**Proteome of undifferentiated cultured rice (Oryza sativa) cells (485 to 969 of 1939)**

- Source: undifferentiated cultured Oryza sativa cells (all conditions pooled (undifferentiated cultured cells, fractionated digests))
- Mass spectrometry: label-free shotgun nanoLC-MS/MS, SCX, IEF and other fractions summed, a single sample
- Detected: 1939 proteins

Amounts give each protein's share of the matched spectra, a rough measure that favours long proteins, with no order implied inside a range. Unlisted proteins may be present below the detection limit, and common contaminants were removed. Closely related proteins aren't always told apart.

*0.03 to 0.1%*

| Gene name | Protein |
| --- | --- |
| 60SP0 | Large ribosomal subunit protein uL10 |
| A0A0P0WXJ2 | Os06g0538900 protein |
| A0A8I3B173 | Aldose 1-epimerase |
| a2 | Plasma membrane ATPase |
| A3ADC2 | Nascent polypeptide-associated complex subunit beta |
| ABCG36 | ABC transporter G family member 36 |
| ACBP1 | Acyl-CoA-binding domain-containing protein 1 |
| ADH2 | Alcohol dehydrogenase 2 |
| AGD2 | Probable LL-diaminopimelate aminotransferase, chloroplastic |
| AGO1A | Protein argonaute 1A |
| AIP1 | DEAD-box ATP-dependent RNA helicase 56 |
| AMY1.4 | Alpha-amylase isozyme 3E |
| AOC | Allene oxide cyclase, chloroplastic |
| APX4 | Probable L-ascorbate peroxidase 4, peroxisomal |
| ARD2 | Acireductone dioxygenase 2 |
| B1150F11.18-1 | S-formylglutathione hydrolase |
| B1250G12.14 | HUPF2 |
| BAS1 | 2-Cys peroxiredoxin BAS1, chloroplastic |
| BIP103 | Proton pump-interactor BIP103 |
| BIP131 | Proton pump-interactor BIP131 |
| CARA | Carbamoyl phosphate synthase small chain, chloroplastic |
| CATB | Catalase isozyme B |
| CLP | Chitinase CLP |
| CML7 | Probable calcium-binding protein CML7 |
| COPE1 | Coatomer subunit epsilon-1 |
| COQ6 | Ubiquinone biosynthesis monooxygenase COQ6, mitochondrial |
| DAPB1 | Probable 4-hydroxy-tetrahydrodipicolinate reductase 1, chloroplastic |
| DAPF | Diaminopimelate epimerase, chloroplastic |
| DHN1 | Dehydrin DHN1 |
| FAHD2 | Oxaloacetate tautomerase FAHD2, mitochondrial |
| FLO7 | 2-oxoadipate dioxygenase/decarboxylase, chloroplastic/amyloplastic |
| FRK1 | Fructokinase-1 |
| FRK2 | Fructokinase-2 |
| GF14A | 14-3-3-like protein GF14-A |
| GLN1-1 | Glutamine synthetase cytosolic isozyme 1-1 |
| GLYI-11 | Lactoylglutathione lyase |
| GRXS4 | Monothiol glutaredoxin-S4, mitochondrial |
| GSH1-1 | Glutamate--cysteine ligase A, chloroplastic |
| GSTU1 | Probable glutathione S-transferase GSTU1 |
| GSTU6 | Probable glutathione S-transferase GSTU6 |
| HDH | Histidinol dehydrogenase, chloroplastic |
| HSP24.1 | 24.1 kDa heat shock protein, mitochondrial |
| HSP81-1 | Heat shock protein 81-1 |
| ILL1 | IAA-amino acid hydrolase ILR1-like 1 |
| KPHMT1 | 3-methyl-2-oxobutanoate hydroxymethyltransferase 1, mitochondrial |
| LOC_Os03g04260 | glutathione transferase |
| LOC_Os03g11960 | Superoxide dismutase |
| LOC_Os03g17490 | Expressed protein |
| LOC_Os03g18180 | Os03g0292800 protein |
| LOC_Os03g25940 | plant cystathionine gamma-synthase |
| LOC_Os03g51000 | 3,4-dihydroxy-2-butanone kinase, putative, expressed |
| LOC_Os03g51250 | Adenylyl cyclase-associated protein |
| LOC_Os03g51470 | Expressed protein |
| LOC_Os03g59700 | Peptidyl-prolyl cis-trans isomerase |
| LOC_Os03g60620 | Heat shock cognate 70 kDa protein 2, putative, expressed |
| LOC_Os03g60780 | Armadillo/beta-catenin-like repeat family protein, expressed |
| LOC_Os10g06690 | Expressed protein |
| LOC_Os10g36470 | Methionine aminopeptidase |
| LOC_Os10g41960 | Eukaryotic translation initiation factor 3 subunit B |
| LOC_Os11g07470 | Expressed protein |
| LOC_Os11g36470 | ubiquitinyl hydrolase 1 |
| LOC_Os11g37080 | H/ACA ribonucleoprotein complex subunit |
| LOC_Os12g22030 | Serine hydroxymethyltransferase |
| LOC_Os12g41220 | Os12g0605400 protein |
| LOC_Os12g42550 | Methyl-CpG binding domain containing protein, expressed |
| LOC_Os12g44020 | Purple acid phosphatase |
| LOGL1 | Probable cytokinin riboside 5'-monophosphate phosphoribohydrolase LOGL1 |
| MDAR4 | Monodehydroascorbate reductase 4, cytosolic |
| mdr8 | MDR-like ABC transporter |
| MSBP1 | Membrane steroid-binding protein 1 |
| NAP1;2 | Nucleosome assembly protein 1;2 |
| NDKR | Nucleoside diphosphate kinase 1 |
| OJ1012B02.16 | SH3 domain-containing protein |
| OJ1118_C04.7 | Structural maintenance of chromosomes protein |
| OJ1118_G09.115 | Eukaryotic translation initiation factor 5A |
| OJ1119_C05.21-1 | Aminoimidazolecarboximide ribonucleotide transformylase |
| OJ1134_F06.22 | Prefoldin-like |
| OJ1136_D11.103 | Centromere/microtubule binding protein |
| OJ1234_B11.29 | Hydroxyproline-rich glycoprotein 1 |
| OJ1340_C08.131 | Eukaryotic translation initiation factor 6 |
| OJ1369_G08.10-1 | 20 kDa chaperonin, chloroplastic |
| OPR11 | Putative 12-oxophytodienoate reductase 11 |
| Os01g0139200 | Os01g0139200 protein |
| Os01g0172200 | DEAD-box ATP-dependent RNA helicase 14 |
| Os01g0173100 | Os01g0173100 protein |
| Os01g0177200 | Ubiquitin carboxyl-terminal hydrolase |
| Os01g0191100 | Acidic ribosomal protein P2a-2 |
| Os01g0195500 | Translation machinery-associated protein 22 |
| Os01g0210500 | Heme binding protein 2 |
| Os01g0210600 | Os01g0210600 protein |
| Os01g0254000 | Os01g0254000 protein |
| Os01g0270100 | Cysteine proteinase inhibitor 12 |
| Os01g0276100 | Isocitrate dehydrogenase |
| Os01g0276800 | Glucosidase 2 subunit beta |
| Os01g0280400 | Os01g0280400 protein |
| Os01g0283100 | Os01g0283100 protein |
| Os01g0314300 | MCT-1 protein-like |
| Os01g0342900 | 4-coumarate--CoA ligase |
| Os01g0367900 | Probable chromatin-remodeling complex ATPase chain |
| Os01g0369700 | glutathione transferase |
| Os01g0372700 | asparagine--tRNA ligase |
| Os01g0598600 | Os01g0598600 protein |
| Os01g0618100 | Os01g0618100 protein |
| Os01g0639900 | Carbonic anhydrase |
| Os01g0647100 | ADP,ATP carrier protein |
| Os01g0659200 | H+-exporting ATPase |
| Os01g0679700 | Large ribosomal subunit protein eL43z |
| Os01g0693800 | threonine synthase |
| Os01g0709400 | Os01g0709400 protein |
| Os01g0723200 | 40S ribosomal protein S24 |
| Os01g0753100 | NOGO-interacting mitochondrial protein |
| Os01g0754100 | DNA-binding protein-related-like |
| Os01g0822900 | Non-specific lipid-transfer protein |
| Os01g0876900 | Os01g0876900 protein |
| Os01g0915800 | peptidylprolyl isomerase |
| Os01g0916400 | Os01g0916400 protein |
| Os01g0933900 | glutathione transferase |
| Os01g0952600 | beta-galactosidase |
| Os01g0962600 | 40S ribosomal protein S10 |
| Os01g0977600 | E3 ubiquitin-protein ligase listerin |
| Os01g0978100 | Cysteine synthase |
| Os02g0105200 | Acetyltransferase component of pyruvate dehydrogenase complex |
| Os02g0105400 | L-lactate dehydrogenase |
| Os02g0125100 | Os02g0125100 protein |
| Os02g0205300 | 26S proteasome regulatory particle triple-A ATPase subunit6 |
| Os02g0234800 | Os02g0234800 protein |
| Os02g0244700 | phosphoenolpyruvate carboxylase |
| Os02g0245000 | Os02g0245000 protein |
| Os02g0287000 | Os02g0287000 protein |
| Os02g0332200 | T-complex protein 1 subunit delta |
| Os02g0478600 | Small ribosomal subunit protein uS8c |
| Os02g0556100 | Dehydrogenase-like protein |
| Os02g0562700 | Gamma hydroxybutyrate dehydrogenase-like protein |
| Os02g0582400 | Os02g0582400 protein |
| Os02g0622400 | Os02g0622400 protein |
| Os02g0638000 | Os02g0638000 protein |
| Os02g0690800 | Acetylornithine deacetylase |
| Os02g0760300 | peptidylprolyl isomerase |
| Os02g0761900 | 4-hydroxy-4-methyl-2-oxoglutarate aldolase |
| Os02g0816100 | Os02g0816100 protein |
| Os02g0822300 | Os02g0822300 protein |
| Os02g0831800 | Homoserine kinase |
| Os03g0119300 | Os03g0119300 protein |
| Os03g0241200 | Os03g0241200 protein |
| Os03g0254800 | Chorismate synthase |
| Os03g0341100 | Os03g0341100 protein |
| Os03g0343500 | Os03g0343500 protein |
| Os03g0381300 | Co-chaperone protein p23 |
| Os03g0772800 | Cytochrome c oxidase subunit VIa |
| Os03g0784700 | Ferredoxin--NADP reductase, root isozyme, chloroplastic |
| Os03g0787300 | DnaJ like protein |
| Os03g0807700 | Os03g0807700 protein |
| Os03g0815200 | Probable methylenetetrahydrofolate reductase (NADH) |
| Os03g0851000 | Nascent polypeptide-associated complex subunit beta |
| Os04g0102500 | Os04g0102500 protein |
| Os04g0129500 | Os04g0129500 protein |
| Os04g0254000 | 4-hydroxy-tetrahydrodipicolinate synthase |
| Os04g0270200 | OSJNBb0067G11.11 protein |
| Os04g0306400 | ribose-5-phosphate isomerase |
| Os04g0372800 | OSJNBa0069D17.2 protein |
| Os04g0376000 | Os04g0376000 protein |
| Os04g0405100 | Os04g0405100 protein |
| Os04g0479200 | Os04g0479200 protein |
| Os04g0490400 | Ribosome-recycling factor, chloroplastic |
| Os04g0679100 | Clathrin light chain 1 |
| Os05g0100800 | Os05g0100800 protein |
| Os05g0103200 | Peptidyl-prolyl cis-trans isomerase |
| Os05g0103600 | Os05g0103600 protein |
| Os05g0108800 | Cytochrome b5 |
| Os05g0125500 | Isovaleryl-CoA dehydrogenase, mitochondrial |
| Os05g0155601 | Importin subunit alpha-1b |
| Os05g0244600 | Os05g0244600 protein |
| Os05g0311000 | Coatomer subunit delta-2 |
| Os05g0418000 | Guanosine nucleotide diphosphate dissociation inhibitor |
| Os05g0486700 | 60S ribosomal protein L24 |
| Os05g0496500 | Latex-abundant protein |
| Os05g0516600 | GTP-binding protein Rab7a |
| Os05g0531200 | Os05g0531200 protein |
| Os05g0547850 | Cell death-related protein |
| Os05g0565000 | 60S ribosomal protein L18a |
| Os05g0589600 | Nuclear RNA binding protein A |
| Os06g0168600 | Ribonucleoside-diphosphate reductase |
| Os06g0221200 | Annexin |
| Os06g0264300 | Ubiquitin receptor RAD23 |
| Os06g0300600 | Large ribosomal subunit protein mL46 |
| Os06g0320000 | Thioredoxin-like protein Clot |
| Os06g0508700 | Probable methionine--tRNA ligase |
| Os06g0602600 | Os06g0602600 protein |
| Os06g0653800 | Os06g0653800 protein |
| Os06g0662000 | V-type proton ATPase catalytic subunit A |
| Os06g0665100 | Os06g0665100 protein |
| Os06g0714100 | NADH dehydrogenase [ubiquinone] 1 beta subcomplex subunit 9 |
| Os06g0719600 | Os06g0719600 protein |
| Os06g0728000 | HMGB1 |
| Os06g0728600 | Calcium-binding EF hand protein-like |
| Os07g0204500 | Os07g0204500 protein |
| Os07g0435100 | 26S proteasome regulatory particle non-ATPase subunit12 |
| Os07g0555200 | Eukaryotic translation initiation factor 4G |
| Os07g0563700 | Elongator complex protein 1 |
| Os07g0638300 | 1-Cys peroxiredoxin A |
| Os08g0120600 | Fructose-bisphosphate aldolase |
| Os08g0136700 | 33-kDa secretory protein |
| Os08g0139200 | NAD(P)H dehydrogenase (quinone) |
| Os08g0225000 | 3-hydroxyacyl-[acyl-carrier-protein] dehydratase |
| Os08g0327400 | Enoyl-[acyl-carrier-protein] reductase [NADH] 1, chloroplastic |
| Os08g0366100 | Os08g0366100 protein |
| Os08g0428800 | HMG-Y-related protein A |
| Os08g0440800 | NADP-dependent glyceraldehyde-3-phosphate dehydrogenase |
| Os08g0543600 | Os08g0543600 protein |
| Os09g0127800 | Coatomer subunit alpha-3 |
| Os09g0132600 | Os09g0132600 protein |
| Os09g0297100 | Os09g0297100 protein |
| Os09g0378300 | leucine--tRNA ligase |
| Os09g0442300 | Oryzain gamma chain |
| Os09g0446800 | Formate--tetrahydrofolate ligase |
| Os09g0480700 | Os09g0480700 protein |
| Os09g0509200 | Pyruvate dehydrogenase E1 component subunit beta-2, mitochondrial |
| Os09g0529100 | Probable 6-phosphogluconolactonase 4, chloroplastic |
| Os10g0182000 | Alanine--tRNA ligase |
| Os10g0320400 | ATP synthase subunit gamma, mitochondrial |
| Os10g0321700 | Os10g0321700 protein |
| Os10g0470900 | Os10g0470900 protein |
| Os10g0508500 | Os10g0508500 protein |
| Os11g0148500 | Pyruvate kinase 1, cytosolic |
| Os11g0497000 | Ubiquitin-like 1-activating enzyme E1A |
| Os11g0523110 | Os11g0523110 protein |
| Os11g0538900 | Citrate synthase |
| Os11g0615200 | Os11g0615200 protein |
| Os12g0115300 | Non-specific lipid-transfer protein |
| Os12g0169700 | Os12g0169700 protein |
| Os12g0183300 | 3'(2'),5'-bisphosphate nucleotidase |
| Os12g0198700 | Dirigent protein |
| Os12g0210800 | 3-deoxy-8-phosphooctulonate synthase |
| Os12g0443700 | proline--tRNA ligase |
| Os12g0530000 | Probable histone H2AXb |
| Os12g0611200 | DEAD-box ATP-dependent RNA helicase 9 |
| OsHAP3E | HAP3 subunit of HAP complex |
| OSJNBa0010K08.27 | RNA helicase |
| OSJNBa0019F11.29-2 | Plastid protein |
| OSJNBa0039C07.11 | glycine--tRNA ligase |
| OSJNBa0044K18.31 | OSJNBa0044K18.31 protein |
| OSJNBa0067N01.19 | Uncharacterized protein |
| OSJNBb0012E24.4 | OSJNBb0012E24.4 protein |
| OSJNBb0014I10.6 | Adapter protein SPIKE1 |
| OSJNBb0036B04.22 | Chromatin-remodeling factor CHD3 |
| OSJNBb0049A16.4 | C-myc binding protein |
| OSJNBb0081B07.22 | Os03g0822200 protein |
| OsJ_00036 | Uncharacterized protein |
| OsJ_02582 | Uncharacterized protein |
| OsJ_02613 | FAD-binding PCMH-type domain-containing protein |
| OsJ_03218 | Glycine cleavage system P protein |
| OsJ_04758 | Uncharacterized protein |
| OsJ_05464 | Uncharacterized protein |
| OsJ_05800 | Nuclear pore complex protein NUP205 |
| OsJ_05944 | K Homology domain-containing protein |
| OsJ_06480 | Ribosomal protein |
| OsJ_06499 | 26S proteasome regulatory subunit 6B homolog |
| OsJ_06647 | Prefoldin subunit 1 |
| OsJ_06817 | DNA repair protein RAD50 |
| OsJ_07472 | ACT domain-containing protein |
| OsJ_08121 | PDZ domain-containing protein |
| OsJ_08472 | peptidylprolyl isomerase |
| OsJ_09549 | 40S ribosomal protein S28 |
| OsJ_09896 | Translocon Sec61/SecY plug domain-containing protein |
| OsJ_09899 | RNA helicase |
| OsJ_10089 | Small nuclear ribonucleoprotein Sm D3 |
| OsJ_10181 | Glutamine amidotransferase domain-containing protein |
| OsJ_12490 | CBS domain-containing protein |
| OsJ_12757 | SANT domain-containing protein |
| OsJ_13328 | Water stress and hypersensitive response domain-containing protein |
| OsJ_14665 | Calnexin |
| OsJ_15669 | Ubiquitin carboxyl-terminal hydrolase |
| OsJ_16233 | OSJNBa0053K19.25 protein |
| OsJ_16941 | Uncharacterized protein |
| OsJ_17144 | Uncharacterized protein |
| OsJ_17184 | Dihydrolipoyl dehydrogenase |
| OsJ_17207 | Dihydrolipoyl dehydrogenase |
| OsJ_17937 | Lactoylglutathione lyase |
| OsJ_18429 | RING-type E3 ubiquitin transferase |
| OsJ_18491 | Peptidase A1 domain-containing protein |
| OsJ_19146 | NADH dehydrogenase [ubiquinone] flavoprotein 2, mitochondrial |
| OsJ_19151 | Uncharacterized protein |
| OsJ_19496 | Dynamin-related protein 5A |
| OsJ_19812 | Single-stranded DNA binding protein Ssb-like OB fold domain-containing protein |
| OsJ_19875 | 1,3-beta-glucan synthase |
| OsJ_20522 | GBF-interacting protein 1 N-terminal domain-containing protein |
| OsJ_20645 | C2 domain-containing protein |
| OsJ_21625 | Large ribosomal subunit protein uL1c |
| OsJ_21738 | Transmembrane 9 superfamily member |
| OsJ_21769 | Transcriptional elongation regulator MINIYO |
| OsJ_22930 | Tetratricopeptide SHNi-TPR domain-containing protein |
| OsJ_24910 | C2 domain-containing protein |
| OsJ_25140 | Alanine aminotransferase 2 |
| OsJ_25788 | K Homology domain-containing protein |
| OsJ_26917 | Eukaryotic translation initiation factor 3 subunit D |
| OsJ_28175 | RRM domain-containing protein |
| OsJ_29181 | glucan endo-1,3-beta-D-glucosidase |
| OsJ_29349 | 60S ribosomal protein L34 |
| OsJ_29904 | Uncharacterized protein |
| OsJ_30173 | Acyl carrier protein |
| OsJ_30230 | Protein DETOXIFICATION |
| OsJ_31677 | Cell division cycle protein 48 homolog |
| OsJ_32235 | Glutathione S-transferase |
| OsJ_32483 | Nucleic acid binding protein |
| OsJ_33805 | Serine hydroxymethyltransferase |
| OsJ_36750 | K Homology domain-containing protein |
| OST48 | Dolichyl-diphosphooligosaccharide--protein glycosyltransferase 48 kDa subunit |
| P0048D08.132 | Os07g0516200 protein |
| P0413C03.13 | THO complex subunit 2 |
| P0428D12.118 | ubiquitinyl hydrolase 1 |
| P0429G06.12 | DNA-directed RNA polymerase subunit |
| P0451H06.101 | Polyadenylate-binding protein |
| P0498E12.110 | Band 7 protein |
| P0498F03.1 | Glycosyltransferase |
| P0501G08.38-1 | WD-40 repeat protein-like |
| P0502H06.44-1 | 3-hydroxyisobutyryl-CoA hydrolase |
| P0519B12.23-1 | Os02g0480900 protein |
| P0574F11.30 | HECT-type E3 ubiquitin transferase |
| P0711H09.5 | N-acyl-aliphatic-L-amino acid amidohydrolase |
| PBC1 | Proteasome subunit beta type-3 |
| PDC1 | Pyruvate decarboxylase 1 |
| PDIL1-4 | Protein disulfide isomerase-like 1-4 |
| PDIL2-2 | Protein disulfide isomerase-like 2-2 |
| PDIL2-3 | Protein disulfide isomerase-like 2-3 |
| PL10A | DEAD-box ATP-dependent RNA helicase 37 |
| PMM | Phosphomannomutase |
| PNP2 | Polyribonucleotide nucleotidyltransferase 2, mitochondrial |
| PPOX1 | Protoporphyrinogen oxidase, chloroplastic |
| PPT1 | Phosphoenolpyruvate/phosphate translocator 1, chloroplastic |
| PRP19 | Pre-mRNA-processing factor 19 |
| prx55 | Peroxidase |
| PYRB | Aspartate carbamoyltransferase, chloroplastic |
| RBP-L | RNA-binding protein L |
| RIC1 | Ras-related protein RIC1 |
| RIC2 | Ras-related protein RIC2 |
| RPN10 | 26S proteasome non-ATPase regulatory subunit 4 homolog |
| RPN2 | Dolichyl-diphosphooligosaccharide--protein glycosyltransferase subunit 2 |
| RPN7 | 26S proteasome non-ATPase regulatory subunit 6 |
| RPS20 | Small ribosomal subunit protein uS10 |
| RPS21 | Small ribosomal subunit protein eS21 |
| RPS26 | Small ribosomal subunit protein eS26 |
| SDH1 | Succinate dehydrogenase [ubiquinone] flavoprotein subunit, mitochondrial |
| SDH2-1 | Succinate dehydrogenase [ubiquinone] iron-sulfur subunit 1, mitochondrial |
| SGT1 | Protein SGT1 homolog |
| SKP20 | SKP1-like protein 20 |
| SODCC2 | Superoxide dismutase [Cu-Zn] 2 |
| SODCP | Superoxide dismutase [Cu-Zn], chloroplastic |
| SPDSYN1 | Spermidine synthase 1 |
| SPS4 | Probable sucrose-phosphate synthase 4 |
| TDL1B | TPD1 protein homolog 1B |
| TOM20 | Probable mitochondrial import receptor subunit TOM20 |
| TPR2 | Protein TOPLESS-RELATED PROTEIN 2 |
| TUBA1 | Tubulin alpha-1 chain |
| TUBB5 | Tubulin beta-5 chain |
| U2AF65B | Splicing factor U2af large subunit B |
| UMPS1 | Uridine 5'-monophosphate synthase |
| VDAC4 | Mitochondrial outer membrane protein porin 4 |
| VLN2 | Villin-2 |
| YCHF1 | Obg-like ATPase 1 |

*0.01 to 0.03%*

| Gene | Description |
| --- | --- |
| A0A8U0WPU1 | Pyrroline-5-carboxylate reductase |
| ACLB-1 | ATP-citrate synthase beta chain protein 1 |
| COX6b-1 | Cytochrome c oxidase subunit 6b |
| CYL1 | Cyclase-like protein 1 |
| DBB1 | DNA damage-binding protein 1 |
| EXPA7 | Expansin-A7 |
| GME-1 | GDP-mannose 3,5-epimerase 1 |
| GSA | Glutamate-1-semialdehyde 2,1-aminomutase, chloroplastic |
| LOC_Os03g02780 | Histone H4 |
| LOC_Os03g08810 | Expressed protein |
| LOC_Os03g11220 | Expressed protein |
| LOC_Os03g22880 | Nucleolar protein 56 |
| LOC_Os03g40310 | Peptidyl-prolyl cis-trans isomerase E, putative, expressed |
| LOC_Os03g41612 | Ribosomal 5S rRNA E-loop binding protein Ctc/L25/TL5 containing protein, expressed |
| LOC_Os03g55110 | 26S proteasome non-ATPase regulatory subunit 10, putative, expressed |
| LOC_Os10g06130 | RNA recognition motif family protein, expressed |
| LOC_Os10g10990 | Transcription initiation factor IIF subunit alpha |
| LOC_Os10g40780 | Transcriptional regulator, putative, expressed |
| LOC_Os10g41030 | Agenet domain containing protein, expressed |
| OJ1015F07.2 | anthranilate phosphoribosyltransferase |
| OJ1134F05.8 | YTH domain-containing family protein |
| OJ1288_D09.22 | Ras-GTPase-activating protein binding protein 1 |
| OJ1651_G11.5 | GBF-interacting protein 1 N-terminal domain-containing protein |
| Os01g0169500 | Os01g0169500 protein |
| Os01g0303800 | ER6 protein |
| Os01g0511200 | Os01g0511200 protein |
| Os01g0565600 | Os01g0565600 protein |
| Os01g0615200 | Os01g0615200 protein |
| Os01g0698000 | Os01g0698000 protein |
| Os01g0904400 | Structural maintenance of chromosomes protein |
| Os01g0962400 | Ubiquitin-fold modifier 1 |
| Os02g0130000 | Os02g0130000 protein |
| Os02g0158400 | Chain C, Structure Of The Plant Transcriptional Regulator Pbf-2 |
| Os02g0439700 | Os02g0439700 protein |
| Os02g0639900 | Thioredoxin M1, chloroplastic |
| Os02g0725100 | Os02g0725100 protein |
| Os02g0785800 | Os02g0785800 protein |
| Os03g0212700 | mitochondrial processing peptidase |
| Os03g0313000 | Os03g0313000 protein |
| Os03g0324800 | Os03g0324800 protein |
| Os03g0376800 | Nucleic acid binding protein |
| Os03g0790900 | Probable aldehyde oxidase 2 |
| Os03g0858100 | Os03g0858100 protein |
| Os04g0103200 | Eukaryotic translation initiation factor 3 subunit M |
| Os04g0659500 | Probable protein phosphatase 2C 45 |
| Os04g0662800 | Os04g0662800 protein |
| Os05g0168800 | Os05g0168800 protein |
| Os05g0181000 | Heat shock protein Hsp70 |
| Os05g0364600 | Os05g0364600 protein |
| Os05g0371200 | 26S proteasome non-ATPase regulatory subunit 14 |
| Os05g0432700 | Os05g0432700 protein |
| Os05g0459900 | 60S ribosomal protein L36 |
| Os05g0461400 | Probable histone H2A.4 |
| Os05g0519500 | Os05g0519500 protein |
| Os05g0567100 | Aspartic proteinase oryzasin-1 |
| Os06g0105900 | Os06g0105900 protein |
| Os06g0115500 | 60S ribosomal protein L13 |
| Os06g0152100 | Profilin LP04 |
| Os06g0274200 | H/ACA ribonucleoprotein complex subunit 2 |
| Os06g0326500 | Mitochondrial glycoprotein-like |
| Os06g0342200 | Eukaryotic translation initiation factor 4C |
| Os06g0608300 | SNU114 homolog |
| Os06g0623300 | Cinnamoyl-CoA reductase |
| Os06g0665900 | Thioredoxin O, mitochondrial |
| Os07g0162900 | Os07g0162900 protein |
| Os07g0166600 | Small nuclear ribonucleoprotein-associated protein |
| Os07g0495200 | ATP synthase subunit delta', mitochondrial |
| Os07g0500300 | Chitinase III-like protein |
| Os07g0523700 | Os07g0523700 protein |
| Os07g0575100 | Os07g0575100 protein |
| Os08g0338700 | GrpE protein homolog |
| Os08g0447000 | D-3-phosphoglycerate dehydrogenase |
| Os08g0524600 | Os08g0524600 protein |
| Os08g0559600 | dihydroxy-acid dehydratase |
| Os09g0249700 | Os09g0249700 protein |
| Os09g0338400 | cysteine desulfurase |
| Os09g0367700 | Glutathione S-transferase |
| Os09g0375000 | phosphopyruvate hydratase |
| Os09g0402100 | HMG-Y-related protein A |
| Os09g0467200 | glutathione transferase |
| Os09g0501850 | peptidylprolyl isomerase |
| Os09g0539100 | 3-dehydroquinate synthase, chloroplastic |
| Os10g0205200 | Ubiquitin-fold modifier-conjugating enzyme 1 |
| Os10g0457500 | Inosine triphosphate pyrophosphatase |
| Os11g0114900 | Non-specific lipid-transfer protein |
| OsIF1-2 | F1F0-ATPase inhibitor protein |
| OSJNBa0003O19.1 | AT-hook motif nuclear-localized protein |
| OSJNBa0057G07.17 | Serine hydroxymethyltransferase |
| OSJNBb0048A17.21 | DM2 domain-containing protein |
| OsJ_00078 | Histone deacetylase interacting domain-containing protein |
| OsJ_00311 | Uncharacterized protein |
| OsJ_01342 | Peptidyl-prolyl cis-trans isomerase |
| OsJ_04370 | Ribosomal RNA-processing protein 40 |
| OsJ_07470 | Mitochondrial proton/calcium exchanger protein |
| OsJ_09862 | WPP domain-containing protein |
| OsJ_10573 | ATP-dependent Clp protease proteolytic subunit |
| OsJ_12199 | valine--tRNA ligase |
| OsJ_16515 | Uncharacterized protein |
| OsJ_16670 | DNA mismatch repair protein MSH3 |
| OsJ_17136 | Pyridoxal phosphate homeostasis protein |
| OsJ_17967 | Uncharacterized protein |
| OsJ_21455 | Dihydrolipoamide acetyltransferase component of pyruvate dehydrogenase complex |
| OsJ_22295 | HIT domain-containing protein |
| OsJ_23024 | GYF domain-containing protein |
| OsJ_25196 | SAP domain-containing protein |
| OsJ_28892 | glucose-6-phosphate 1-epimerase |
| OsJ_31682 | Translin family protein, expressed |
| OsJ_35341 | Nucleoporin autopeptidase |
| OsJ_36365 | Metalloenzyme domain-containing protein |
| OsJ_36391 | Uncharacterized protein |
| OsRPN8 | 26S proteasome regulatory particle non-ATPase subunit8 |
| P0017D10.7 | glutathione transferase |
| P0474G09.113 | Eukaryotic translation initiation factor 3 subunit C |
| P0482D04.9 | E2 ubiquitin-conjugating enzyme |
| P0551A03.32 | Uncharacterized protein |
| P0708G02.9 | Importin-alpha re-exporter |
| RBP-P | RNA-binding protein P |
| RPL30 | Large ribosomal subunit protein eL30 |
| RSZ21A | Serine/arginine-rich splicing factor RSZ21A |
| SHI1 | Protein SHORT INTERNODES 1 |
| TIF3K1 | Eukaryotic translation initiation factor 3 subunit K |
| TRS130 | Trafficking protein particle complex II-specific subunit 130 homolog |
| TUBA | Tubulin alpha-2 chain |
| TUBB1 | Tubulin beta-1 chain |
| UBC5B | Ubiquitin-conjugating enzyme E2 5B |
| VDAC3 | Mitochondrial outer membrane protein porin 3 |